**Dhurrin-6'-O-glucoside**

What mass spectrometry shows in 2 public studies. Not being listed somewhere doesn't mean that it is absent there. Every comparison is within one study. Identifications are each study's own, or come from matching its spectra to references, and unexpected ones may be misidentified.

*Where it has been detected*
mother bulb (Corydalis yanhusuo) | 1 study
son bulb (Corydalis yanhusuo) | 1 study
fruit (Eriobotrya japonica) | 1 study

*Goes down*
son bulbs of field-grown Corydalis yanhusuo | maturity period vs expansion period | 2-fold (n=3)